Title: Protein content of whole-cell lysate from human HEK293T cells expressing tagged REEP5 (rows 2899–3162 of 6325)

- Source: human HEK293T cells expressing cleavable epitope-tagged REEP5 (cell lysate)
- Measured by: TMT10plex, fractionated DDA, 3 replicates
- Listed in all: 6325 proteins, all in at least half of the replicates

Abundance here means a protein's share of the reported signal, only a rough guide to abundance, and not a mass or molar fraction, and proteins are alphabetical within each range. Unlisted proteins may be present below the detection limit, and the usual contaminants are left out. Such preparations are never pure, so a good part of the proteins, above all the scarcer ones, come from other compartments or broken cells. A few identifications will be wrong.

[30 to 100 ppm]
ATP-binding cassette sub-family C member 5 (ABCC5) [O15440]: usual location: basolateral cell membrane and Golgi; Acyl-CoA dehydrogenase family member 11 (ACAD11) [Q709F0]: usual location: peroxisome and mitochondrion; Isobutyryl-CoA dehydrogenase, mitochondrial (ACAD8) [Q9UKU7]: usual location: mitochondrion; Acyl-CoA-binding domain-containing protein 6 (ACBD6) [Q9BR61]: usual location: cytoplasm and nucleus; Actin-related protein 8 (ACTR8) [Q9H981]: usual location: nucleus and chromosome; Adenylate cyclase type 3 (ADCY3) [O60266]: usual location: cell membrane and cytoplasm; Arf-GAP with GTPase, ANK repeat and PH domain-containing protein 1 (AGAP1) [Q9UPQ3]: usual location: cytoplasm; Arf-GAP with GTPase, ANK repeat and PH domain-containing protein 3 (AGAP3) [Q96P47]: usual location: cytoplasm.
1-acyl-sn-glycerol-3-phosphate acyltransferase alpha (AGPAT1) [Q99943]: usual location: endoplasmic reticulum; 1-acyl-sn-glycerol-3-phosphate acyltransferase gamma (AGPAT3) [Q9NRZ7]: usual location: endoplasmic reticulum and nucleus; A-kinase anchor protein 17A (AKAP17A) [Q02040]: usual location: nucleus; Chitobiosyldiphosphodolichol beta-mannosyltransferase (ALG1) [Q9BT22]: usual location: endoplasmic reticulum; Nucleic acid dioxygenase ALKBH1 (ALKBH1) [Q13686]: usual location: nucleus and mitochondrion; Alpha-ketoglutarate-dependent dioxygenase alkB homolog 4 (ALKBH4) [Q9NXW9]: usual location: cytoplasm and nucleus; E3 ubiquitin-protein ligase AMFR (AMFR) [Q9UKV5]: usual location: endoplasmic reticulum; Ankyrin repeat and IBR domain-containing protein 1 (ANKIB1) [Q9P2G1].
Methylthioribulose-1-phosphate dehydratase (APIP) [Q96GX9]: usual location: cytoplasm; Rho GTPase-activating protein 17 (ARHGAP17) [Q68EM7]: usual location: membrane and cytoplasm; Rho guanine nucleotide exchange factor 11 (ARHGEF11) [O15085]: usual location: cytoplasm and membrane; Rho guanine nucleotide exchange factor 28 (ARHGEF28) [Q8N1W1]: usual location: cytoplasm and cell membrane; ARL14 effector protein (ARL14EP) [Q8N8R7]: usual location: cytoplasm; Armadillo repeat-containing protein 1 (ARMC1) [Q9NVT9]: usual location: cytoplasm and mitochondrion; Arf-GAP with SH3 domain, ANK repeat and PH domain-containing protein 1 (ASAP1) [Q9ULH1]: usual location: cytoplasm and membrane; Abnormal spindle-like microcephaly-associated protein (ASPM) [Q8IZT6]: usual location: cytoplasm and cytoskeleton.
Cysteine protease ATG4C (ATG4C) [Q96DT6]: usual location: cytoplasm; V-type proton ATPase subunit D (ATP6V1D) [Q9Y5K8]: usual location: membrane and cytoplasmic vesicle; Attractin (ATRN) [O75882]: usual location: cell membrane and secreted; Ataxin-3 (ATXN3) [P54252]: usual location: nucleus and lysosome; Beta-1,3-glucosyltransferase (B3GLCT) [Q6Y288]: usual location: endoplasmic reticulum; BAG family molecular chaperone regulator 5 (BAG5) [Q9UL15]; BTB/POZ domain-containing protein 1 (BTBD1) [Q9H0C5]: usual location: cytoplasm; UPF0415 protein C7orf25 (C7orf25) [Q9BPX7].
Calmodulin-regulated spectrin-associated protein 1 (CAMSAP1) [Q5T5Y3]: usual location: cytoplasm and cytoskeleton; Chromobox protein homolog 1 (CBX1) [P83916]: usual location: nucleus; Mitochondrial potassium channel (CCDC51) [Q96ER9]: usual location: mitochondrion; Choline/ethanolaminephosphotransferase 1 (CEPT1) [Q9Y6K0]: usual location: endoplasmic reticulum and nucleus; Cingulin-like protein 1 (CGNL1) [Q0VF96]: usual location: cell junction and tight junction; CLK4-associating serine/arginine rich protein (CLASRP) [Q8N2M8]: usual location: nucleus; H(+)/Cl(-) exchange transporter 3 (CLCN3) [P51790]: usual location: early endosome membrane and late endosome membrane; Dual specificity protein kinase CLK2 (CLK2) [P49760]: usual location: nucleus.
Calsyntenin-1 (CLSTN1) [O94985]: usual location: postsynaptic cell membrane and endoplasmic reticulum; Cytochrome c oxidase assembly factor 1 homolog (COA1) [Q9GZY4]: usual location: mitochondrion; Conserved oligomeric Golgi complex subunit 2 (COG2) [Q14746]: usual location: Golgi; COP9 signalosome complex subunit 5 (COPS5) [Q92905]: usual location: cytoplasm and cytosol; COP9 signalosome complex subunit 7a (COPS7A) [Q9UBW8]: usual location: cytoplasm and nucleus; Atypical kinase COQ8A, mitochondrial (COQ8A) [Q8NI60]: usual location: mitochondrion; Centrosomal P4.1-associated protein (CPAP) [Q9HC77]: usual location: cytoplasm and cytoskeleton; Cysteine and glycine-rich protein 2 (CSRP2) [Q16527]: usual location: nucleus.
Transcriptional repressor CTCF (CTCF) [P49711]: usual location: nucleus and nucleoplasm; Cystathionine gamma-lyase (CTH) [P32929]: usual location: cytoplasm; Cytochrome b-245 chaperone 1 (CYBC1) [Q9BQA9]: usual location: endoplasmic reticulum; ATP-dependent DNA helicase DDX31 (DDX31) [Q9H8H2]: usual location: nucleus and nucleolus; C-myc promoter-binding protein (DENND4A) [Q7Z401]: usual location: nucleus; DNA fragmentation factor subunit beta (DFFB) [O76075]: usual location: cytoplasm and nucleus; Disco-interacting protein 2 homolog A (DIP2A) [Q14689]: usual location: cell membrane and mitochondrion; DNA methyltransferase 1-associated protein 1 (DMAP1) [Q9NPF5]: usual location: nucleus and cytoplasm.
DnaJ homolog subfamily B member 6 (DNAJB6) [O75190]: usual location: cytoplasm and perinuclear region; DnaJ homolog subfamily C member 25 (DNAJC25) [Q9H1X3]: usual location: membrane; Dynamin-binding protein (DNMBP) [Q6XZF7]: usual location: cytoplasm and Golgi; Dedicator of cytokinesis protein 9 (DOCK9) [Q9BZ29]: usual location: endomembrane system; Nondiscriminating glutamyl-tRNA synthetase EARS2, mitochondrial (EARS2) [Q5JPH6]: usual location: mitochondrion; Eukaryotic elongation factor 2 kinase (EEF2K) [O00418]; Epidermal growth factor receptor (EGFR) [P00533]: usual location: cell membrane and endoplasmic reticulum; Eukaryotic translation initiation factor 4E transporter (EIF4ENIF1) [Q9NRA8]: usual location: cytoplasm and p-body.
Engulfment and cell motility protein 2 (ELMO2) [Q96JJ3]: usual location: cytoplasm and cytosol; Echinoderm microtubule-associated protein-like 1 (EML1) [O00423]: usual location: cytoplasm and perinuclear region; Ectonucleotide pyrophosphatase/phosphodiesterase family member 1 (ENPP1) [P22413]: usual location: cell membrane and basolateral cell membrane; Receptor tyrosine-protein kinase erbB-2 (ERBB2) [P04626]: usual location: cell membrane and cell projection; ERO1-like protein beta (ERO1B) [Q86YB8]: usual location: endoplasmic reticulum; Protein FAM118B (FAM118B) [Q9BPY3]: usual location: nucleus and cajal body; Protein FAM76B (FAM76B) [Q5HYJ3]: usual location: nucleus; F-box only protein 22 (FBXO22) [Q8NEZ5]: usual location: cytoplasm and nucleus.
Peptidyl-prolyl cis-trans isomerase FKBP7 (FKBP7) [Q9Y680]: usual location: endoplasmic reticulum; Peptidyl-prolyl cis-trans isomerase FKBP8 (FKBP8) [Q14318]: usual location: mitochondrion; Ribitol 5-phosphate transferase FKRP (FKRP) [Q9H9S5]: usual location: Golgi and secreted; Fibronectin type-III domain-containing protein 3A (FNDC3A) [Q9Y2H6]: usual location: Golgi; FAD-dependent oxidoreductase domain-containing protein 2 (FOXRED2) [Q8IWF2]: usual location: endoplasmic reticulum; Ferritin heavy chain (FTH1) [P02794]: usual location: cytoplasm and lysosome; Intron Large complex component GCFC2 (GCFC2) [P16383]: usual location: nucleus and nucleoplasm; ADP-ribosylation factor-binding protein GGA2 (GGA2) [Q9UJY4]: usual location: Golgi and endosome membrane.
Golgi apparatus protein 1 (GLG1) [Q92896]: usual location: Golgi and cytoplasm; Mannose-1-phosphate guanylyltransferase catalytic subunit beta (GMPPB) [Q9Y5P6]: usual location: cytoplasm; Golgi SNAP receptor complex member 1 (GOSR1) [O95249]: usual location: Golgi; G patch domain-containing protein 8 (GPATCH8) [Q9UKJ3]; G-protein coupled receptor-associated sorting protein 2 (GPRASP2) [Q96D09]; Gelsolin (GSN) [P06396]: usual location: cytoplasm and cytoskeleton; Beta-glucuronidase (GUSB) [P08236]: usual location: lysosome; Probable E3 ubiquitin-protein ligase HECTD4 (HECTD4) [Q9Y4D8]: usual location: membrane.
Probable helicase with zinc finger domain (HELZ) [P42694]: usual location: nucleus; Huntingtin-interacting protein 1 (HIP1) [O00291]: usual location: cytoplasm and nucleus; Protein HIRA (HIRA) [P54198]: usual location: nucleus and pml body; HIRA-interacting protein 3 (HIRIP3) [Q9BW71]: usual location: nucleus; Heparan-sulfate 6-O-sulfotransferase 2 (HS6ST2) [Q96MM7]: usual location: membrane; Inactive hydroxysteroid dehydrogenase-like protein 1 (HSDL1) [Q3SXM5]: usual location: mitochondrion; Little elongation complex subunit 1 (ICE1) [Q9Y2F5]: usual location: nucleus and cajal body; Intraflagellar transport protein 172 homolog (IFT172) [Q9UG01]: usual location: cell projection and cilium.
Inverted formin-2 (INF2) [Q27J81]: usual location: cytoplasm and perinuclear region; Integrator complex subunit 4 (INTS4) [Q96HW7]: usual location: nucleus and cytoplasm; Integrator complex subunit 5 (INTS5) [Q6P9B9]: usual location: nucleus and cytoplasm; IQ calmodulin-binding motif-containing protein 1 (IQCB1) [Q15051]: usual location: cytoplasm and cytoskeleton; Interferon regulatory factor 3 (IRF3) [Q14653]: usual location: cytoplasm and nucleus; Integrin alpha-1 (ITGA1) [P56199]: usual location: membrane; Histone acetyltransferase KAT8 (KAT8) [Q9H7Z6]: usual location: nucleus and chromosome; Lysine-specific demethylase 3B (KDM3B) [Q7LBC6]: usual location: nucleus.
Dyslexia-associated protein KIAA0319-like protein (KIAA0319L) [Q8IZA0]: usual location: cytoplasmic granule membrane and Golgi; Kinesin-like protein KIF18A (KIF18A) [Q8NI77]: usual location: cell projection and ruffle; Kelch-like protein 11 (KLHL11) [Q9NVR0]; Endoribonuclease LACTB2 (LACTB2) [Q53H82]: usual location: mitochondrion; LanC-like protein 2 (LANCL2) [Q9NS86]: usual location: nucleus and cytoplasm; Leukocyte receptor cluster member 8 (LENG8) [Q96PV6]; Leucine-rich repeat and calponin homology domain-containing protein 4 (LRCH4) [O75427]: usual location: cell membrane; Protein LSM12 (LSM12) [Q3MHD2]: usual location: cytoplasm.
Dual specificity mitogen-activated protein kinase kinase 1 (MAP2K1) [Q02750]: usual location: cytoplasm and cytoskeleton; Mitogen-activated protein kinase kinase kinase 21 (MAP3K21) [Q5TCX8]; MAP7 domain-containing protein 1 (MAP7D1) [Q3KQU3]: usual location: cytoplasm and cytoskeleton; Methyl-CpG-binding domain protein 3 (MBD3) [O95983]: usual location: nucleus and chromosome; Mediator of RNA polymerase II transcription subunit 12 (MED12) [Q93074]: usual location: nucleus; eEF1A lysine and N-terminal methyltransferase (METTL13) [Q8N6R0]: usual location: cytoplasm and nucleus; N(6)-adenosine-methyltransferase non-catalytic subunit METTL14 (METTL14) [Q9HCE5]: usual location: nucleus; E3 ubiquitin-protein ligase MGRN1 (MGRN1) [O60291]: usual location: early endosome and cytoplasm.
Misshapen-like kinase 1 (MINK1) [Q8N4C8]: usual location: cytoplasm and postsynaptic density; MMS19 nucleotide excision repair protein homolog (MMS19) [Q96T76]: usual location: nucleus and cytoplasm; Methylmalonyl-CoA mutase, mitochondrial (MMUT) [P22033]: usual location: mitochondrion and cytoplasm; Adenylyltransferase and sulfurtransferase MOCS3 (MOCS3) [O95396]: usual location: cytoplasm and cytosol; Mannose-6-phosphate isomerase (MPI) [P34949]: usual location: cytoplasm; Large ribosomal subunit protein bL19m (MRPL19) [P49406]: usual location: mitochondrion; Small ribosomal subunit protein uS17m (MRPS17) [Q9Y2R5]: usual location: mitochondrion; Unconventional myosin-IXb (MYO9B) [Q13459]: usual location: cytoplasm and cell cortex.
Arylamine N-acetyltransferase 1 (NAT1) [P18440]: usual location: cytoplasm; Neuron navigator 1 (NAV1) [Q8NEY1]: usual location: cytoplasm and cytoskeleton; Cytoplasmic protein NCK2 (NCK2) [O43639]: usual location: cytoplasm and endoplasmic reticulum; Neuronal calcium sensor 1 (NCS1) [P62166]: usual location: Golgi and postsynaptic density; NADH dehydrogenase [ubiquinone] 1 alpha subcomplex assembly factor 2 (NDUFAF2) [Q8N183]: usual location: mitochondrion; Adaptin ear-binding coat-associated protein 1 (NECAP1) [Q8NC96]: usual location: cytoplasmic vesicle and clathrin-coated vesicle membrane; Sialidase-1 (NEU1) [Q99519]: usual location: lysosome and cell membrane; Merlin (NF2) [P35240]: usual location: cell projection and filopodium membrane.
60S ribosome subunit biogenesis protein NIP7 homolog (NIP7) [Q9Y221]: usual location: nucleus and nucleolus; Protein NipSnap homolog 1 (NIPSNAP1) [Q9BPW8]: usual location: mitochondrion; Nitric oxide synthase-interacting protein (NOSIP) [Q9Y314]: usual location: cytoplasm and nucleus; Nuclear protein localization protein 4 homolog (NPLOC4) [Q8TAT6]: usual location: cytoplasm and cytosol; Ribosyldihydronicotinamide dehydrogenase [quinone] (NQO2) [P16083]: usual location: cytoplasm; Nuclear exosome regulator NRDE2 (NRDE2) [Q9H7Z3]: usual location: nucleus and nucleolus; 28S rRNA (cytosine-C(5))-methyltransferase (NSUN5) [Q96P11]: usual location: nucleus and nucleolus; Tudor-interacting repair regulator protein (NUDT16L1) [Q9BRJ7]: usual location: nucleus.
Protein numb homolog (NUMB) [P49757]: usual location: cell membrane and endosome membrane; Nuclear pore glycoprotein p62 (NUP62) [P37198]: usual location: nucleus and nuclear pore complex; Centriole and centriolar satellite protein OFD1 (OFD1) [O75665]: usual location: cytoplasm and cytoskeleton; Protein OS-9 (OS9) [Q13438]: usual location: endoplasmic reticulum; Oxysterol-binding protein-related protein 11 (OSBPL11) [Q9BXB4]: usual location: late endosome membrane and Golgi; Oxysterol-binding protein-related protein 6 (OSBPL6) [Q9BZF3]: usual location: cytoplasm and cytosol; Ubiquitin thioesterase otulin (OTULIN) [Q96BN8]: usual location: cytoplasm; Endoplasmic reticulum protein SC65 (P3H4) [Q92791]: usual location: endoplasmic reticulum.
Serine/threonine-protein kinase PAK 1 (PAK1) [Q13153]: usual location: cytoplasm and cell junction; Paladin (PALD1) [Q9ULE6]: usual location: cytoplasm and cytosol; PAN2-PAN3 deadenylation complex catalytic subunit PAN2 (PAN2) [Q504Q3]: usual location: cytoplasm and p-body; Protein PAT1 homolog 1 (PATL1) [Q86TB9]: usual location: cytoplasm and p-body; Pyruvate carboxylase, mitochondrial (PC) [P11498]: usual location: mitochondrion; Programmed cell death protein 4 (PDCD4) [Q53EL6]: usual location: nucleus and cytoplasm; High affinity cAMP-specific and IBMX-insensitive 3',5'-cyclic phosphodiesterase 8A (PDE8A) [O60658]; Chronophin (PDXP) [Q96GD0]: usual location: cytoplasm and cytosol.
Peflin (PEF1) [Q9UBV8]: usual location: cytoplasm and endoplasmic reticulum; Profilin-2 (PFN2) [P35080]: usual location: cytoplasm and cytoskeleton; Serine/threonine-protein phosphatase PGAM5, mitochondrial (PGAM5) [Q96HS1]: usual location: mitochondrion; GPI-anchor transamidase component PIGU (PIGU) [Q9H490]: usual location: endoplasmic reticulum; Peptidyl-prolyl cis-trans isomerase NIMA-interacting 4 (PIN4) [Q9Y237]: usual location: nucleus and nucleolus; Pleckstrin homology domain-containing family G member 3 (PLEKHG3) [A1L390]: usual location: cytoplasm and cytoskeleton; DNA-directed RNA polymerase, mitochondrial (POLRMT) [O00411]: usual location: mitochondrion; Protein O-mannose kinase (POMK) [Q9H5K3]: usual location: endoplasmic reticulum.
Serine/threonine-protein phosphatase 6 regulatory subunit 2 (PPP6R2) [O75170]: usual location: cytoplasm; Lysosomal Pro-X carboxypeptidase (PRCP) [P42785]: usual location: lysosome; PR domain zinc finger protein 15 (PRDM15) [P57071]: usual location: nucleus; Serine/threonine-protein kinase PRP4 homolog (PRP4K) [Q13523]: usual location: nucleus and chromosome; Queuine tRNA-ribosyltransferase accessory subunit 2 (QTRT2) [Q9H974]: usual location: cytoplasm and mitochondrion; Ras-related protein Rab-27A (RAB27A) [P51159]: usual location: membrane and melanosome; Ras-related protein Rab-43 (RAB43) [Q86YS6]: usual location: cytoplasmic vesicle and phagosome; Ras-related C3 botulinum toxin substrate 3 (RAC3) [P60763]: usual location: cytoplasm and endomembrane system.
RAF proto-oncogene serine/threonine-protein kinase (RAF1) [P04049]: usual location: cytoplasm and cell membrane; RNA-binding protein 5 (RBM5) [P52756]: usual location: nucleus; Rabenosyn-5 (RBSN) [Q9H1K0]: usual location: cell membrane and early endosome membrane; E3 ubiquitin-protein ligase RNF213 (RNF213) [Q63HN8]: usual location: cytoplasm and cytosol; E3 ubiquitin-protein ligase RNF25 (RNF25) [Q96BH1]: usual location: cytoplasm; Ribonuclease inhibitor (RNH1) [P13489]: usual location: cytoplasm and nucleus; Roundabout homolog 1 (ROBO1) [Q9Y6N7]: usual location: cell membrane and cell projection; Protein XRP2 (RP2) [O75695]: usual location: cell membrane and cell projection.
Replication protein A 14 kDa subunit (RPA3) [P35244]: usual location: nucleus; Large ribosomal subunit protein eL37 (RPL37) [P61927]: usual location: cytoplasm; Ribosomal protein S6 kinase beta-1 (RPS6KB1) [P23443]: usual location: synapse and synaptosome; Pseudouridylate synthase RPUSD2 (RPUSD2) [Q8IZ73]; Serine/Arginine-related protein 53 (RSRC1) [Q96IZ7]: usual location: nucleus and cytoplasm; Ras suppressor protein 1 (RSU1) [Q15404]; Reticulon-1 (RTN1) [Q16799]: usual location: endoplasmic reticulum and Golgi; Protein RUFY3 (RUFY3) [Q7L099]: usual location: cytoplasm and endomembrane system.
Protein Smaug homolog 2 (SAMD4B) [Q5PRF9]: usual location: cytoplasm and nucleus; Small COPII coat GTPase SAR1B (SAR1B) [Q9Y6B6]: usual location: endoplasmic reticulum and Golgi; Splicing factor, arginine/serine-rich 19 (SCAF1) [Q9H7N4]: usual location: nucleus; N-terminal kinase-like protein (SCYL1) [Q96KG9]: usual location: cytoplasm and cytoskeleton; SCY1-like protein 2 (SCYL2) [Q6P3W7]: usual location: cytoplasmic vesicle and clathrin-coated vesicle; Syntenin-1 (SDCBP) [O00560]: usual location: cell junction and focal adhesion; Neuronal-specific septin-3 (SEPTIN3) [Q9UH03]: usual location: cytoplasm and cytoskeleton; Histone-lysine N-methyltransferase SETDB1 (SETDB1) [Q15047]: usual location: nucleus and cytoplasm.
Splicing factor, suppressor of white-apricot homolog (SFSWAP) [Q12872]: usual location: nucleus; Small glutamine-rich tetratricopeptide repeat-containing protein beta (SGTB) [Q96EQ0]; Adapter SH3BGRL (SH3BGRL) [O75368]: usual location: cytoplasm and cytosol; Solute carrier family 12 member 6 (SLC12A6) [Q9UHW9]: usual location: cell membrane and basolateral cell membrane; Equilibrative nucleoside transporter 1 (SLC29A1) [Q99808]: usual location: basolateral cell membrane and apical cell membrane; Metal cation symporter ZIP14 (SLC39A14) [Q15043]: usual location: cell membrane and apical cell membrane; Cationic amino acid transporter 2 (SLC7A2) [P52569]: usual location: cell membrane; Stromal membrane-associated protein 1 (SMAP1) [Q8IYB5]: usual location: cell membrane.
SWI/SNF-related matrix-associated actin-dependent regulator of chromatin subfamily D member 1 (SMARCD1) [Q96GM5]: usual location: nucleus; Nonsense-mediated mRNA decay factor SMG8 (SMG8) [Q8ND04]; Survival motor neuron protein (SMN1) [Q16637]: usual location: nucleus and gem; Sortilin-related receptor (SORL1) [Q92673]: usual location: Golgi and endosome membrane; Sterol regulatory element-binding protein 1 (SREBF1) [P36956]: usual location: endoplasmic reticulum and Golgi; Splicing regulatory glutamine/lysine-rich protein 1 (SREK1) [Q8WXA9]: usual location: nucleus; Signal recognition particle 9 kDa protein (SRP9) [P49458]: usual location: cytoplasm; RNA polymerase II subunit A C-terminal domain phosphatase SSU72 (SSU72) [Q9NP77]: usual location: nucleus and cytoplasm.
Syntaxin-3 (STX3) [Q13277]: usual location: apical cell membrane and nucleus; Transforming acidic coiled-coil-containing protein 1 (TACC1) [O75410]: usual location: cytoplasm and nucleus; Threonine--tRNA ligase, mitochondrial (TARS2) [Q9BW92]: usual location: mitochondrion; Serine/threonine-protein kinase TBK1 (TBK1) [Q9UHD2]: usual location: cytoplasm; Teneurin-3 (TENM3) [Q9P273]: usual location: cell membrane and cell projection; Protein THEM6 (THEM6) [Q8WUY1]: usual location: secreted; tRNA (guanine(6)-N(2))-methyltransferase THUMP3 (THUMPD3) [Q9BV44]: usual location: cytoplasm; Fructose-2,6-bisphosphatase TIGAR (TIGAR) [Q9NQ88]: usual location: cytoplasm and nucleus.
Complex I assembly factor TIMMDC1, mitochondrial (TIMMDC1) [Q9NPL8]: usual location: mitochondrion; Transmembrane 9 superfamily member 1 (TM9SF1) [O15321]: usual location: lysosome and cytoplasmic vesicle; Transmembrane and coiled-coil domain protein 3 (TMCC3) [Q9ULS5]: usual location: endoplasmic reticulum; Transmembrane emp24 domain-containing protein 5 (TMED5) [Q9Y3A6]: usual location: endoplasmic reticulum and Golgi; Transmembrane protein 131-like (TMEM131L) [A2VDJ0]: usual location: cell membrane and cytoplasm; Transmembrane protein 205 (TMEM205) [Q6UW68]: usual location: membrane; Transmembrane protein 87A (TMEM87A) [Q8NBN3]: usual location: cell membrane and Golgi; Tropomodulin-1 (TMOD1) [P28289]: usual location: cytoplasm and cytoskeleton.
TRAF2 and NCK-interacting protein kinase (TNIK) [Q9UKE5]: usual location: nucleus and cytoplasm; Tonsoku-like protein (TONSL) [Q96HA7]: usual location: nucleus and chromosome; Translocating chain-associated membrane protein 1 (TRAM1) [Q15629]: usual location: endoplasmic reticulum; Tripartite motif-containing protein 26 (TRIM26) [Q12899]: usual location: cytoplasm and nucleus; Activating signal cointegrator 1 (TRIP4) [Q15650]: usual location: nucleus and cytoplasm; Multifunctional methyltransferase subunit TRM112-like protein (TRMT112) [Q9UI30]: usual location: nucleus and nucleoplasm; Tetratricopeptide repeat protein 33 (TTC33) [Q6PID6]; Tetratricopeptide repeat protein 5 (TTC5) [Q8N0Z6]: usual location: nucleus and cytoplasm.
Dual specificity protein kinase TTK (TTK) [P33981]; Ubiquitin-conjugating enzyme E2 E2 (UBE2E2) [Q96LR5]; Ubiquitin-conjugating enzyme E2 E3 (UBE2E3) [Q969T4]: usual location: nucleus and cytoplasm; Ubiquitin-conjugating enzyme E2 Q1 (UBE2Q1) [Q7Z7E8]: usual location: nucleus and cell projection; Putative E3 ubiquitin-protein ligase UBR7 (UBR7) [Q8N806]; UBX domain-containing protein 8 (UBXN8) [O00124]: usual location: endoplasmic reticulum; Ubiquitin carboxyl-terminal hydrolase 8 (USP8) [P40818]: usual location: cytoplasm and nucleus; U3 small nucleolar RNA-associated protein 18 homolog (UTP18) [Q9Y5J1]: usual location: nucleus and nucleolus.
U3 small nucleolar RNA-associated protein 25 homolog (UTP25) [Q68CQ4]: usual location: nucleus and nucleolus; Vesicle-associated membrane protein 2 (VAMP2) [P63027]: usual location: cytoplasmic vesicle and secretory vesicle; Vesicle-associated membrane protein 3 (VAMP3) [Q15836]: usual location: early endosome membrane and recycling endosome membrane; Actin-binding protein WASF2 (WASF2) [Q9Y6W5]: usual location: cytoplasm and cytoskeleton; WD repeat and FYVE domain-containing protein 1 (WDFY1) [Q8IWB7]: usual location: early endosome; WD repeat-containing protein 43 (WDR43) [Q15061]: usual location: nucleus and nucleolus; WD repeat-containing protein 70 (WDR70) [Q9NW82]; DNA repair protein XRCC4 (XRCC4) [Q13426]: usual location: nucleus and chromosome.
YEATS domain-containing protein 2 (YEATS2) [Q9ULM3]: usual location: nucleus; Zinc finger and BTB domain-containing protein 21 (ZBTB21) [Q9ULJ3]: usual location: nucleus; Zinc finger CCHC domain-containing protein 17 (ZCCHC17) [Q9NP64]: usual location: nucleus and nucleolus; Zinc finger protein 318 (ZNF318) [Q5VUA4]: usual location: nucleus; Zinc finger protein 507 (ZNF507) [Q8TCN5]: usual location: nucleus; Zinc finger protein 512B (ZNF512B) [Q96KM6]: usual location: nucleus; Cytoplasmic 60S subunit biogenesis factor ZNF622 (ZNF622) [Q969S3]: usual location: cytoplasm and nucleus; Zyxin (ZYX) [Q15942]: usual location: cytoplasm and cytoskeleton.